Title: 1-Aminocyclopropanecarboxylic acid

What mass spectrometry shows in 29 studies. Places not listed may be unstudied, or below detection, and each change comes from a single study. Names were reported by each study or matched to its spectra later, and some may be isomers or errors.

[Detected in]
- blood plasma (Homo sapiens): 5 studies
- urine (Homo sapiens): 3 studies
- feces (Homo sapiens): 2 studies
- kidney (Mus musculus): 2 studies
- whole animal (Aphaenogaster picea): 1 study
- milk (Capra hircus): 1 study
- root (Cynodon transvaalensis with Belonolaimus longicaudatus): 1 study
- pancreas (Homo sapiens): 1 study
- HOG cells (Homo sapiens): 1 study
- blood (Homo sapiens): 1 study
- amniotic fluid (Homo sapiens): 1 study
- blood serum (Homo sapiens): 1 study
- clear cell renal cell carcinoma (Homo sapiens): 1 study
- kidney (Homo sapiens): 1 study
- feces (Mus musculus): 1 study
- feces (Mus musculus with Bacteroides acidifaciens): 1 study
- feces (Mus musculus with Clostridia): 1 study
- feces (Mus musculus with Escherichia coli): 1 study
- extensor digitorum longus muscle (Mus musculus): 1 study
- soleus muscle (Mus musculus): 1 study
- small cell lung cancer cells (Mus musculus): 1 study
- leaf (Oryza sativa): 1 study
- leaf (Populus tremula x Populus tremuloides): 1 study
- endosperm (Zea mays): 1 study
- kernel (Zea mays): 1 study
- cecal contents (microbial community with Mus musculus): 1 study
- feces (microbial community with Homo sapiens): 1 study

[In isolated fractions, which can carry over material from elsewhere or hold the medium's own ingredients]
- culture medium (Mus musculus): 1 study

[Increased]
- septic shock vs ambulatory controls [plasma from adult humans]: 1.6-fold (n=19)
- 2.0% PEG6000 vs no PEG6000 in wild type [leaves of in vitro cultured hybrid aspen T89 shoots]: 3.9-fold (n=5)
- 2.0% PEG6000 vs no PEG6000 in AtGolS2 line 14 [leaves of in vitro cultured hybrid aspen T89 shoots]: 3.3-fold (n=5)

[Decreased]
- streptomycin treatment vs untreated [cecal contents of adult C57BL/6 mice]: quantified only in Cecum control (n=4)
- Bacteroides acidifaciens colonization vs germ-free [feces of germ-free C57BL/6 mice]: 2.6-fold (n=4)
- Escherichia coli colonization vs germ-free [feces of germ-free C57BL/6 mice]: 4.4-fold (n=3)